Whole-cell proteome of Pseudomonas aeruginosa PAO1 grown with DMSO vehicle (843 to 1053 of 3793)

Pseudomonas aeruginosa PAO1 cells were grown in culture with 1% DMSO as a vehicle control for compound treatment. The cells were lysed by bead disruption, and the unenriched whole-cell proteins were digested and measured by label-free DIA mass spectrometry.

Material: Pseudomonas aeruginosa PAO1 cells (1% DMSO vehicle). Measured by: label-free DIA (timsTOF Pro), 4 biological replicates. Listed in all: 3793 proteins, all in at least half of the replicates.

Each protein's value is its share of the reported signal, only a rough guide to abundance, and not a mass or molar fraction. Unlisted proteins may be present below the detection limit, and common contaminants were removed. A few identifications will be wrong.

| Gene name | Protein id | Description | Abundance (%) |
| --- | --- | --- | --- |
| gpsA | Q9I3A8 | Glycerol-3-phosphate dehydrogenase [NAD(P)+] | 0.027 |
| ilvH | Q9HVA1 | Acetolactate synthase small subunit | 0.027 |
| PA5232 | Q9HTV8 | Membrane fusion protein biotin-lipoyl like domain-containing protein | 0.027 |
| aspA | Q9HTD7 | Aspartate ammonia-lyase | 0.027 |
| PA4321 | Q9HW80 | DUF4350 domain-containing protein | 0.027 |
| PA4722 | Q9HV76 | Aminotransferase | 0.027 |
| apaH | Q9I5U7 | Bis(5'-nucleosyl)-tetraphosphatase, symmetrical | 0.027 |
| PA0250 | Q9I6N9 | CBS domain-containing protein | 0.027 |
| pta | Q9I5A5 | Phosphate acetyltransferase | 0.026 |
| apeB | Q9HYZ3 | Probable M18 family aminopeptidase 2 | 0.026 |
| braG | P21630 | High-affinity branched-chain amino acid transport ATP-binding protein BraG | 0.026 |
| thiC | Q9HUJ2 | Phosphomethylpyrimidine synthase | 0.026 |
| clpA | Q9I0L8 | ATP-binding protease component ClpA | 0.026 |
| PA3793 | Q9HXK4 | Lipoprotein | 0.026 |
| PA5475 | Q9HT95 | Acetyltransferase PA5475 | 0.026 |
| hutU | Q9HU83 | Urocanate hydratase | 0.026 |
| PA1064 | Q9I4R0 | Lipoprotein | 0.026 |
| trpE | P20580 | Anthranilate synthase component 1 | 0.026 |
| imm2 | Q06579 | Pyocin-S2 immunity protein | 0.026 |
| PA0473 | Q9I645 | Probable glutathione S-transferase | 0.026 |
| trxB1 | Q9I0M2 | Thioredoxin reductase | 0.026 |
| miaB | Q51470 | tRNA-2-methylthio-N(6)-dimethylallyladenosine synthase | 0.026 |
| tolQ | P50598 | Tol-Pal system protein TolQ | 0.026 |
| prfC | Q9HXB0 | Peptide chain release factor 3 | 0.026 |
| ppk2 | Q9I6Z1 | GDP-polyphosphate phosphotransferase | 0.026 |
| spuB | Q9I6J3 | Probable glutamine synthetase | 0.026 |
| glpD | P52111 | Glycerol-3-phosphate dehydrogenase | 0.026 |
| PA3998 | Q9X6V8 | UPF0250 protein PA3998 | 0.026 |
| rplX | Q9HWE6 | Large ribosomal subunit protein uL24 | 0.026 |
| PA2707 | Q9I0D5 | AAA+ ATPase domain-containing protein | 0.026 |
| roxR | Q9HVS8 | RoxR | 0.026 |
| PA3021 | Q9HZI5 | Lysozyme inhibitor LprI N-terminal domain-containing protein | 0.026 |
| potA | Q9I5T5 | Spermidine/putrescine import ATP-binding protein PotA | 0.026 |
| darP | Q9HVU8 | Dual-action ribosomal maturation protein DarP | 0.025 |
| amgK | Q9I5U1 | N-acetylmuramate/N-acetylglucosamine kinase | 0.025 |
| fdx | Q51383 | 2Fe-2S ferredoxin | 0.025 |
| PA3732 | Q9HXR0 | DUF2170 family protein | 0.025 |
| PA3726 | Q9HXR6 | YaeQ family protein | 0.025 |
| ppiC2 | Q9HWK5 | Peptidyl-prolyl cis-trans isomerase C2 | 0.025 |
| PA0758 | Q9I5H1 | HDOD domain-containing protein | 0.025 |
| PA5146 | Q9HU38 | AsmA domain-containing protein | 0.025 |
| pilM | G3XD28 | Type IV pilus inner membrane component PilM | 0.025 |
| pqsL | Q9HWJ1 | Probable FAD-dependent monooxygenase | 0.025 |
| PA4372 | Q9HW30 | Imelysin-like domain-containing protein | 0.025 |
| PA5108 | Q9HU75 | Lipoprotein SmpA/OmlA domain-containing protein | 0.025 |
| nuoI | Q9I0J4 | NADH-quinone oxidoreductase subunit I | 0.025 |
| PA3003 | Q9HZK2 | Peptidoglycan-binding protein CsiV | 0.025 |
| PA4455 | Q9HVW2 | Intermembrane phospholipid transport system permease protein MlaE | 0.025 |
| PA4880 | Q9HUT3 | Bacterioferritin | 0.025 |
| rhlB | Q9HXE5 | ATP-dependent RNA helicase RhlB | 0.025 |
| dnr | G3XCW6 | Transcriptional regulator Dnr | 0.025 |
| ttcA | Q9I4E6 | tRNA-cytidine(32) 2-sulfurtransferase | 0.025 |
| PA1068 | Q9I4Q6 | Probable heat shock protein (Hsp90 family) | 0.025 |
| PA3846 | Q9HXG0 | Isochorismatase-like domain-containing protein | 0.025 |
| PA2529 | Q9I0V4 | Metalloprotease TldD/E C-terminal domain-containing protein | 0.024 |
| clpV1 | Q9I742 | AAA+ ATPase ClpV1 | 0.024 |
| prfA | P42806 | Peptide chain release factor 1 | 0.024 |
| bioA | Q9I693 | Adenosylmethionine-8-amino-7-oxononanoate aminotransferase | 0.024 |
| PA4489 | Q9HVT2 | Alpha-2-macroglobulin homolog | 0.024 |
| cysE | Q9HXI6 | serine O-acetyltransferase | 0.024 |
| PA2044 | Q9I271 | Cysteine protease | 0.024 |
| mtnA | Q9HZ65 | Methylthioribose-1-phosphate isomerase | 0.024 |
| PA3641 | Q9HXZ0 | Probable amino acid permease | 0.024 |
| cysNC | O50274 | Bifunctional enzyme CysN/CysC | 0.024 |
| spoOJ | Q9HT12 | Probable chromosome-partitioning protein ParB | 0.024 |
| liuE | Q9I2A0 | 3-hydroxy-3-isohexenylglutaryl-CoA/hydroxy-methylglutaryl-CoA lyase | 0.024 |
| xcpT | Q00514 | Type II secretion system core protein G | 0.024 |
| kynB | Q9I234 | Kynurenine formamidase | 0.024 |
| cspA | P95459 | Major cold shock protein CspA | 0.024 |
| PA5134 | Q9HU50 | Probable carboxyl-terminal protease | 0.024 |
| PA4058 | Q9HWX0 | Lipoprotein | 0.024 |
| PA0902 | G3XD13 | Aromatic amino acid beta-eliminating lyase/threonine aldolase domain-containing protein | 0.024 |
| opr86 | Q9HXY4 | Outer membrane protein assembly factor BamA | 0.024 |
| gmd | Q51366 | GDP-mannose 4,6-dehydratase | 0.024 |
| moaB2 | Q9HZH7 | Molybdenum cofactor biosynthesis protein B | 0.024 |
| PA5130 | Q9HU54 | Rhodanese domain-containing protein | 0.024 |
| PA0449 | Q9I669 | HotDog ACOT-type domain-containing protein | 0.024 |
| PA4991 | Q9HUH4 | Probable FAD-dependent oxidoreductase PA4991 | 0.024 |
| PA3270 | Q9HYX1 | N-acetyltransferase domain-containing protein | 0.023 |
| wzz | G3XCY2 | O-antigen chain length regulator | 0.023 |
| pprB | Q9HWA4 | Two-component response regulator PprB | 0.023 |
| PA3435 | Q9HYH1 | Uncharacterized protein PA3435 | 0.023 |
| rnc | Q9XCX9 | Ribonuclease 3 | 0.023 |
| PA4739 | Q9HV60 | BON domain-containing protein | 0.023 |
| era | Q9XCX8 | GTPase Era | 0.023 |
| PA4180 | Q9HWK1 | Probable acetolactate synthase large subunit | 0.023 |
| rnr | Q9HUM7 | Ribonuclease R | 0.023 |
| pgi | Q9HV67 | Glucose-6-phosphate isomerase | 0.023 |
| pfpI | Q9I6D8 | Protease PfpI | 0.023 |
| hchA | Q9I4K0 | Protein/nucleic acid deglycase HchA | 0.023 |
| leuD | Q9HZA4 | 3-isopropylmalate dehydratase small subunit | 0.023 |
| PA3010 | Q9HZJ6 | PasA protein | 0.023 |
| PA4715 | Q9HV83 | Probable aminotransferase | 0.023 |
| PA1341 | Q9I403 | Amino acid ABC transporter membrane protein | 0.023 |
| PA0656 | Q9I5R5 | Probable HIT family protein | 0.023 |
| parC | Q9HUK1 | DNA topoisomerase 4 subunit A | 0.023 |
| uvrA | Q9HWG0 | UvrABC system protein A | 0.023 |
| PA2798 | Q9I045 | Probable two-component response regulator | 0.023 |
| dsdA | Q9HYN9 | Probable D-serine dehydratase | 0.023 |
| ilvI | Q9HVA0 | Acetolactate synthase | 0.023 |
| PA4458 | Q9HVV9 | 3-deoxy-D-manno-octulosonate 8-phosphate phosphatase KdsC | 0.023 |
| PA0891 | G3XCZ4 | Peptidase M14 | 0.023 |
| PA2823 | Q9I020 | Uncharacterized protein | 0.023 |
| PA2831 | Q9I012 | Peptidase M14 carboxypeptidase A domain-containing protein | 0.023 |
| pslE | Q9I1N4 | PslE | 0.023 |
| PA0953 | Q9I505 | Probable thioredoxin | 0.023 |
| phuT | Q9HV90 | Heme-transport protein, PhuT | 0.023 |
| PA4068 | Q9HWW0 | Probable epimerase | 0.023 |
| kdsB | Q9HZM5 | 3-deoxy-manno-octulosonate cytidylyltransferase | 0.022 |
| PA2448 | Q9I134 | Amidohydrolase 3 domain-containing protein | 0.022 |
| fimX | Q9HUK6 | FimX | 0.022 |
| nqrC | Q9HZK8 | Na(+)-translocating NADH-quinone reductase subunit C | 0.022 |
| ung | Q9I5H9 | Uracil-DNA glycosylase | 0.022 |
| PA2732 | Q9I0B0 | type I site-specific deoxyribonuclease | 0.022 |
| hslV | Q9HUC6 | ATP-dependent protease subunit HslV | 0.022 |
| PA1521 | Q9I3J2 | Guanine deaminase | 0.022 |
| PA1852 | Q9I2P3 | DUF3509 domain-containing protein | 0.022 |
| PA1624 | Q9I398 | Uncharacterized protein PA1624 | 0.022 |
| fmt | O85732 | Methionyl-tRNA formyltransferase | 0.022 |
| ftsK | Q9I0M3 | DNA translocase FtsK | 0.022 |
| mfd | Q9HZK3 | Transcription-repair-coupling factor | 0.022 |
| ambD | Q9I1H2 | AmbD | 0.022 |
| PA0534 | Q9I602 | FAD dependent oxidoreductase domain-containing protein | 0.022 |
| ligA | Q9I3I4 | DNA ligase | 0.022 |
| PA3779 | Q9HXL6 | TRAP transporter substrate-binding protein DctP | 0.022 |
| PA1689 | Q9I338 | Sulfatase N-terminal domain-containing protein | 0.022 |
| ftsY | Q9I6C1 | Signal recognition particle receptor FtsY | 0.022 |
| PA1623 | Q9I399 | Glutathione S-transferase | 0.022 |
| PA5198 | Q9HTZ1 | Murein tetrapeptide carboxypeptidase | 0.022 |
| rsmH | Q9HVZ5 | Ribosomal RNA small subunit methyltransferase H | 0.022 |
| fdxA | Q9HY07 | Ferredoxin 1 | 0.022 |
| tssK1 | Q9I753 | Type VI secretion system baseplate component TssK1 | 0.022 |
| pslB | Q9I1N7 | mannose-1-phosphate guanylyltransferase | 0.022 |
| PA0045 | Q9I787 | Curli production assembly/transport component CsgG | 0.022 |
| cysA | Q9I6L0 | Sulfate/thiosulfate import ATP-binding protein CysA | 0.022 |
| alr | Q9HUN4 | Alanine racemase, biosynthetic | 0.022 |
| ftsE | Q9I6C0 | Cell division ATP-binding protein FtsE | 0.022 |
| gloB | Q9I2T1 | Hydroxyacylglutathione hydrolase | 0.022 |
| PA1287 | Q9I457 | Glutathione peroxidase | 0.022 |
| ilvA1 | Q9I6G0 | L-threonine dehydratase | 0.022 |
| PA5190 | Q9HTZ9 | Probable nitroreductase | 0.022 |
| tagJ | Q9I746 | Type VI secretion system accessory component TagJ | 0.021 |
| moaC | Q9HX95 | Cyclic pyranopterin monophosphate synthase | 0.021 |
| braF | P21629 | High-affinity branched-chain amino acid transport ATP-binding protein BraF | 0.021 |
| wbpH | G3XD85 | Probable glycosyltransferase WbpH | 0.021 |
| secG | Q9HV52 | Protein-export membrane protein SecG | 0.021 |
| pilT | P24559 | Type IV pilus retractation ATPase PilT | 0.021 |
| PA2557 | Q9I0S7 | Probable AMP-binding enzyme | 0.021 |
| moeB | Q9HVC9 | Molybdopterin biosynthesis MoeB protein | 0.021 |
| PA4564 | Q9HVM0 | CreA protein | 0.021 |
| hisH1 | Q9HU42 | Imidazole glycerol phosphate synthase subunit HisH 1 | 0.021 |
| PA4786 | Q9HV22 | Probable short-chain dehydrogenase | 0.021 |
| mexB | P52002 | Multidrug resistance protein MexB | 0.021 |
| PA4686 | Q9HVA9 | Chromosome partitioning protein ParA | 0.021 |
| PA4491 | Q9HVT0 | DUF2138 domain-containing protein | 0.021 |
| msbA | Q9HUG8 | ATP-dependent lipid A-core flippase | 0.021 |
| PA4504 | Q9HVR7 | Probable permease of ABC transporter | 0.021 |
| icp | Q9I5G0 | Inhibitor of cysteine peptidase | 0.021 |
| pvdD | Q9I182 | Pyoverdine synthetase D | 0.021 |
| PA2265 | Q9I1K8 | Gluconate dehydrogenase | 0.021 |
| ohr | Q9HZZ3 | Organic hydroperoxide resistance protein | 0.021 |
| rlmB | Q9HUM8 | 23S rRNA (guanosine-2'-O-)-methyltransferase RlmB | 0.021 |
| PA4061 | Q9HWW7 | Probable thioredoxin | 0.021 |
| panD | Q9HV68 | Aspartate 1-decarboxylase | 0.021 |
| katB | Q59635 | Catalase | 0.021 |
| hisC1 | Q9HVX0 | Histidinol-phosphate aminotransferase 1 | 0.021 |
| PA0030 | Q9I7A0 | ABC-type glycine betaine transport system substrate-binding domain-containing protein | 0.021 |
| PA4133 | Q9HWP8 | cytochrome-c oxidase | 0.021 |
| parE | Q9HUJ8 | DNA topoisomerase 4 subunit B | 0.021 |
| PA3256 | Q9HYY4 | Probable oxidoreductase | 0.021 |
| bioB | Q9I618 | Biotin synthase | 0.021 |
| ydiU | Q9HUE6 | Protein nucleotidyltransferase YdiU | 0.021 |
| acsA2 | Q9HV66 | Acetyl-coenzyme A synthetase 2 | 0.021 |
| PA0126 | Q9I706 | Lipoprotein | 0.021 |
| pslL | Q9I1M7 | Acyltransferase 3 domain-containing protein | 0.021 |
| PA2581 | Q9I0Q5 | Lipoprotein | 0.021 |
| gor | P23189 | Glutathione reductase | 0.021 |
| amiB | Q9HUL7 | N-acetylmuramoyl-L-alanine amidase | 0.021 |
| PA2871 | Q9HZX5 | Acyl-CoA thioesterase II | 0.02 |
| cysQ | Q9HU14 | 3'(2'),5'-bisphosphate nucleotidase CysQ | 0.02 |
| PA3924 | Q9HX89 | Probable medium-chain acyl-CoA ligase | 0.02 |
| PA4453 | Q9HVW4 | Toluene tolerance protein | 0.02 |
| rluD | P33640 | Ribosomal large subunit pseudouridine synthase D | 0.02 |
| coaE | Q9HVP8 | Dephospho-CoA kinase | 0.02 |
| PA0508 | Q9I610 | Probable acyl-CoA dehydrogenase | 0.02 |
| mtnC | Q9I340 | Enolase-phosphatase E1 | 0.02 |
| PA3848 | Q9HXF8 | C4-dicarboxylate ABC transporter substrate-binding protein | 0.02 |
| leuB | Q51375 | 3-isopropylmalate dehydrogenase | 0.02 |
| zapE | Q9HVX7 | Cell division protein ZapE | 0.02 |
| gshA | Q9HTY6 | Glutamate--cysteine ligase | 0.02 |
| tolA | P50600 | Tol-Pal system protein TolA | 0.02 |
| nusB | Q9HWX6 | Transcription antitermination protein NusB | 0.02 |
| aspP | Q9HUJ4 | ADP-ribose pyrophosphatase | 0.02 |
| PA5542 | Q9HT32 | Beta-lactamase-related domain-containing protein | 0.02 |
| PA2229 | Q9I1P0 | MOSC domain-containing protein | 0.02 |
| PA4497 | Q9HVS4 | Tripeptide-binding protein | 0.02 |
| PA3849 | Q9HXF7 | Nucleoid-associated protein PA3849 | 0.02 |
| glk | Q9HZ46 | Glucokinase | 0.02 |
| PA0421 | Q9I692 | Amine oxidase domain-containing protein | 0.02 |
| PA2566 | Q9I0R9 | FAD/NAD(P)-binding domain-containing protein | 0.02 |
| PA0468 | Q9I650 | Virginiamycin B lyase | 0.02 |
| PA3567 | Q9HY50 | Zinc-type alcohol dehydrogenase-like protein | 0.02 |
| ribC | Q9HWX3 | Riboflavin synthase alpha chain | 0.02 |
| deaD | Q9I003 | ATP-dependent RNA helicase DeaD | 0.02 |
| PA4604 | Q9HVI5 | CobW C-terminal domain-containing protein | 0.02 |
| PA3965 | Q9HX51 | Probable transcriptional regulator | 0.02 |
| PA1749 | Q9I2Y8 | N-acetyltransferase domain-containing protein | 0.02 |
| cycH | Q9I3M9 | Cytochrome c-type biogenesis protein CycH | 0.02 |
| cmoA | Q9I5G3 | Carboxy-S-adenosyl-L-methionine synthase | 0.02 |
| PA1880 | Q9I2L7 | Probable oxidoreductase | 0.02 |
| PA4463 | Q9HVV5 | Ribosomal subunit interface protein | 0.02 |